**Homo sapiens IHO1 Interactor of HORMAD1 protein 1 [Q8IYA8]**

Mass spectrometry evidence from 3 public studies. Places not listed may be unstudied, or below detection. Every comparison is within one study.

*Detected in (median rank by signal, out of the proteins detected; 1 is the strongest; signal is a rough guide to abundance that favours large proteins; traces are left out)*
• BeWo b30 cells | #2700 of 4000 (1 study)

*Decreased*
• human induced pluripotent stem cells 201B7 vs human dermal fibroblasts HDF1388 in culture; iPSC 201B7 vs parental dermal fibroblasts: quantified only in Fibroblasts (n=3)

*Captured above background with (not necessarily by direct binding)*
• His6-tagged bait pull-downs on m-IMAC columns from human MCF-7 cell lysate; His6-Max pull-down vs His6-GFP control pull-down: 3-fold (n=3, technical repeats)